Title: Human cerebrospinal fluid proteins after nanoparticle set B corona enrichment versus direct digestion (anion-exchange flow-through) (rows 1–252 of 756)

Cerebrospinal fluid was processed in two ways. In one, proteins were captured in the corona of a second set of engineered nanoparticles. In the other, proteins were digested directly without particles. Peptides from both were passed over a mixed-mode anion exchange cartridge that retains glycopeptides, and the flow-through was analysed, so differences reflect what the particle surfaces capture, not biological change.

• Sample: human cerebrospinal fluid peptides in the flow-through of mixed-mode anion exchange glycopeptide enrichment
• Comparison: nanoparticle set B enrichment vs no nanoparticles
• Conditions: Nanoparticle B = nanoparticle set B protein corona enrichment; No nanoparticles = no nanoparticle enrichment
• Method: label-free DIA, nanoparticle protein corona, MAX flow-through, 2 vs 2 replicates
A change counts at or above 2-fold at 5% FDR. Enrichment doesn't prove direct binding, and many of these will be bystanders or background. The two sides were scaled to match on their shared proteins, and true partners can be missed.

Of 1937 proteins tested, 756 were enriched.

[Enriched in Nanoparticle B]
• ZYX [37-fold, 2/2 agree]
• PCDH17 [27-fold, 2/2 agree]
• GFAP [22-fold, 2/2 agree]
• DEFA1 [16-fold, 2/2 agree]
• TRHDE [15-fold, 2/2 agree]
• BPNT1 [15-fold, 2/2 agree]
• CDH23 [14-fold, 2/2 agree]
• ADA2 [14-fold, 2/2 agree]
• PPP2CB [14-fold, 2/2 agree]
• SND1 [14-fold, 2/2 agree]
• GPX1 [13-fold, 2/2 agree]
• PREP [11-fold, 2/2 agree]
• SEMA3A [11-fold, 2/2 agree]
• ESD [9.8-fold, 2/2 agree]
• DCN [9.3-fold, 2/2 agree]
• CDH6 [9.1-fold, 2/2 agree]
• H2AC21 [9.1-fold, 2/2 agree]
• CHI3L2 [9.1-fold, 2/2 agree]
• PODN [8.9-fold, 2/2 agree]
• PAICS [8.7-fold, 2/2 agree]
• S100A9 [8.4-fold, 2/2 agree]
• TXNL1 [8.4-fold, 2/2 agree]
• VWA1 [8.3-fold, 2/2 agree]
• NSFL1C [8.3-fold, 2/2 agree]
• PSMA5 [8.1-fold, 2/2 agree]
• CPAMD8 [8-fold, 2/2 agree]
• LTF [7.8-fold, 2/2 agree]
• IDS [7.7-fold, 2/2 agree]
• EIF4A1 [7.3-fold, 2/2 agree]
• CPE [7.2-fold, 2/2 agree]
• QPCT [7-fold, 2/2 agree]
• MPO [7-fold, 2/2 agree]
• CDH22 [6.8-fold, 2/2 agree]
• NPEPPS [6.8-fold, 2/2 agree]
• PEBP1 [6.7-fold, 2/2 agree]
• LRP1B [6.6-fold, 2/2 agree]
• CLN5 [6.6-fold, 2/2 agree]
• PADI4 [6.2-fold, 2/2 agree]
• FUCA1 [6.1-fold, 2/2 agree]
• GINM1 [6-fold, 2/2 agree]
• COLEC11 [5.9-fold, 2/2 agree]
• S100A8 [5.9-fold, 2/2 agree]
• FMOD [5.9-fold, 2/2 agree]
• CAPN2 [5.8-fold, 2/2 agree]
• SEPTIN9 [5.8-fold, 2/2 agree]
• MACROH2A1 [5.8-fold, 2/2 agree]
• MDK [5.8-fold, 2/2 agree]
• FSCN1 [5.7-fold, 2/2 agree]
• RGMA [5.7-fold, 2/2 agree]
• FAT2 [5.7-fold, 2/2 agree]
• ADGRG1 [5.6-fold, 2/2 agree]
• ABHD14A [5.6-fold, 2/2 agree]
• PCDH1 [5.5-fold, 2/2 agree]
• BGN [5.4-fold, 2/2 agree]
• MAN1B1 [5.3-fold, 2/2 agree]
• NUCB2 [5.2-fold, 2/2 agree]
• EBI3 [5.1-fold, 2/2 agree]
• HK1 [5.1-fold, 2/2 agree]
• PCDHGC5 [5-fold, 2/2 agree]
• LIPA [5-fold, 2/2 agree]
• CCT6A [5-fold, 2/2 agree]
• PRAP1 [4.9-fold, 2/2 agree]
• SEMA3B [4.9-fold, 2/2 agree]
• CHAD [4.9-fold, 2/2 agree]
• OSTF1 [4.9-fold, 2/2 agree]
• APEX1 [4.9-fold, 2/2 agree]
• LTA4H [4.9-fold, 2/2 agree]
• B4GALT5 [4.8-fold, 2/2 agree]
• CPXM2 [4.8-fold, 2/2 agree]
• CDH20 [4.7-fold, 2/2 agree]
• PARK7 [4.7-fold, 2/2 agree]
• TLN1 [4.6-fold, 2/2 agree]
• SDC2 [4.6-fold, 2/2 agree]
• TPD52L2 [4.6-fold, 2/2 agree]
• CKM [4.6-fold, 2/2 agree]
• CILP [4.6-fold, 2/2 agree]
• DIPK1C [4.5-fold, 2/2 agree]
• CDH10 [4.5-fold, 2/2 agree]
• PPT1 [4.5-fold, 2/2 agree]
• CDH5 [4.5-fold, 2/2 agree]
• OLFML2B [4.5-fold, 2/2 agree]
• LECT2 [4.5-fold, 2/2 agree]
• CDH11 [4.5-fold, 2/2 agree]
• AHCY [4.4-fold, 2/2 agree]
• CTSA [4.4-fold, 2/2 agree]
• NDRG4 [4.4-fold, 2/2 agree]
• GLA [4.4-fold, 2/2 agree]
• VNN1 [4.4-fold, 2/2 agree]
• F13A1 [4.4-fold, 2/2 agree]
• SRPX [4.4-fold, 2/2 agree]
• CHID1 [4.4-fold, 2/2 agree]
• CDH8 [4.4-fold, 2/2 agree]
• COLEC10 [4.4-fold, 2/2 agree]
• PRDX5 [4.4-fold, 2/2 agree]
• CALM1/CALM2/CALM3 [4.3-fold, 2/2 agree]
• ARPC4 [4.3-fold, 2/2 agree]
• IDH1 [4.3-fold, 2/2 agree]
• KPNB1 [4.3-fold, 2/2 agree]
• PGK1 [4.3-fold, 2/2 agree]
• GNB4 [4.2-fold, 2/2 agree]
• MANBA [4.2-fold, 2/2 agree]
• C1S [4.2-fold, 2/2 agree]
• DPYSL2 [4.2-fold, 2/2 agree]
• GDA [4.2-fold, 2/2 agree]
• LGMN [4.2-fold, 2/2 agree]
• CFL1 [4.1-fold, 2/2 agree]
• AEBP1 [4.1-fold, 2/2 agree]
• H2BC12/H2BC5/H2BC4/… [4.1-fold, 2/2 agree]
• LAMC2 [4.1-fold, 2/2 agree]
• COL11A1 [4.1-fold, 2/2 agree]
• PDIA3 [4.1-fold, 2/2 agree]
• CXCL12 [4.1-fold, 2/2 agree]
• POTEE [4-fold, 2/2 agree]
• NUCB1 [4-fold, 2/2 agree]
• BPI [4-fold, 2/2 agree]
• ANP32A [4-fold, 2/2 agree]
• THBS2 [4-fold, 2/2 agree]
• ACTR3 [4-fold, 2/2 agree]
• FRZB [4-fold, 2/2 agree]
• PCDHAC2 [4-fold, 2/2 agree]
• CRYM [4-fold, 2/2 agree]
• ABHD14B [3.9-fold, 2/2 agree]
• AK1 [3.9-fold, 2/2 agree]
• CD109 [3.9-fold, 2/2 agree]
• GALNT18 [3.9-fold, 2/2 agree]
• CPVL [3.9-fold, 2/2 agree]

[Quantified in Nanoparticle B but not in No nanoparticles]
• H2BK1 [2/2 replicates]
• OPTN [2/2 replicates]
• IGSF10 [2/2 replicates]
• TLR2 [2/2 replicates]
• NMI [2/2 replicates]
• DPT [2/2 replicates]
• HEPH [2/2 replicates]
• SEC23IP [2/2 replicates]
• AZU1 [2/2 replicates]
• IQGAP2 [2/2 replicates]
• FNDC1 [2/2 replicates]
• EIF3A [2/2 replicates]
• MAT2B [2/2 replicates]
• SEC31A [2/2 replicates]
• CHST11 [2/2 replicates]
• SERPINB10 [2/2 replicates]
• HMGCS1 [2/2 replicates]
• ACY1 [2/2 replicates]
• ASPN [2/2 replicates]
• JMJD8 [2/2 replicates]
• CZIB [2/2 replicates]
• PSMD13 [2/2 replicates]
• CD151 [2/2 replicates]
• CSE1L [2/2 replicates]
• FAT4 [2/2 replicates]
• CRIP1 [2/2 replicates]
• CHST12 [2/2 replicates]
• TPP2 [2/2 replicates]
• PLCG2 [2/2 replicates]
• PPM1F [2/2 replicates]
• DOK3 [2/2 replicates]
• SASH3 [2/2 replicates]
• AHSA1 [2/2 replicates]
• RRBP1 [2/2 replicates]
• PSMB8 [2/2 replicates]
• HMOX1 [2/2 replicates]
• CORO7 [2/2 replicates]
• SFRP2 [2/2 replicates]
• ASS1 [2/2 replicates]
• PPM1B [2/2 replicates]
• GPC4 [2/2 replicates]
• BMP6 [2/2 replicates]
• RMDN3 [2/2 replicates]
• FAT3 [2/2 replicates]
• CDH3 [2/2 replicates]
• SYNE1 [2/2 replicates]
• PLOD2 [2/2 replicates]
• UNC13D [2/2 replicates]
• RAB8A [2/2 replicates]
• GET3 [2/2 replicates]
• PCDH12 [2/2 replicates]
• SF3A2 [2/2 replicates]
• TXNDC16 [2/2 replicates]
• KARS1 [2/2 replicates]
• CPZ [2/2 replicates]
• CDH9 [2/2 replicates]
• DBNL [2/2 replicates]
• RBP3 [2/2 replicates]
• DERA [2/2 replicates]
• LRFN2 [2/2 replicates]
• NUDT1 [2/2 replicates]
• APRT [2/2 replicates]
• PADI2 [2/2 replicates]
• FYN [2/2 replicates]
• CRYZL1 [2/2 replicates]
• CLIC6 [2/2 replicates]
• PSMC4 [2/2 replicates]
• TENM1 [2/2 replicates]
• GCSH [2/2 replicates]
• ANGPTL3 [2/2 replicates]
• HDAC1 [2/2 replicates]
• CHST6 [2/2 replicates]
• RASAL3 [2/2 replicates]
• TBL1XR1 [2/2 replicates]
• TMED3 [2/2 replicates]
• BIN1 [2/2 replicates]
• COPS3 [2/2 replicates]
• PLEK [2/2 replicates]
• APOBR [2/2 replicates]
• SFN [2/2 replicates]
• CRIP2 [2/2 replicates]
• PLCD1 [2/2 replicates]
• PHPT1 [2/2 replicates]
• UBE2Z [2/2 replicates]
• RBP2 [2/2 replicates]
• FCN1 [2/2 replicates]
• HDLBP [2/2 replicates]
• NDST1 [2/2 replicates]
• STK4 [2/2 replicates]
• SNRNP200 [2/2 replicates]
• IMPDH2 [2/2 replicates]
• STAT6 [2/2 replicates]
• GMFG [2/2 replicates]
• MAP2K3 [2/2 replicates]
• DYNLL1 [2/2 replicates]
• MMP28 [2/2 replicates]
• DOCK2 [2/2 replicates]
• RPRD1B [2/2 replicates]
• VEGFC [2/2 replicates]
• H1-10 [2/2 replicates]
• DOCK11 [2/2 replicates]
• AKR7A2 [2/2 replicates]
• EIF6 [2/2 replicates]
• LYN [2/2 replicates]
• PYGB [2/2 replicates]
• RPL10A [2/2 replicates]
• DNASE1L1 [2/2 replicates]
• CCDC80 [2/2 replicates]
• PSMB7 [2/2 replicates]
• STK10 [2/2 replicates]
• UPF1 [2/2 replicates]
• EPDR1 [2/2 replicates]
• RAC1 [2/2 replicates]
• B3GNT7 [2/2 replicates]
• FST [2/2 replicates]
• NHLRC3 [2/2 replicates]
• SDC4 [2/2 replicates]
• PSMD2 [2/2 replicates]
• ATOX1 [2/2 replicates]
• PCDHGB1 [2/2 replicates]
• ARHGAP1 [2/2 replicates]
• ST3GAL1 [2/2 replicates]
• NIBAN1 [2/2 replicates]
• RPS27 [2/2 replicates]
• CBX1 [2/2 replicates]
• GIMAP4 [2/2 replicates]

Brain-derived proteins stand out among those favoured by this particle set, including glial fibrillary acidic protein, semaphorin-3A, pro-MCH and several cadherins and protocadherins (PCDH17, CDH6, CDH10, CDH23). Neutrophil proteins such as defensin 1, lactotransferrin, S100-A9 and azurocidin are also higher. These reflect the particles' capture preferences, not a change in the fluid, and leukocyte material may partly come from cells present in the fluid.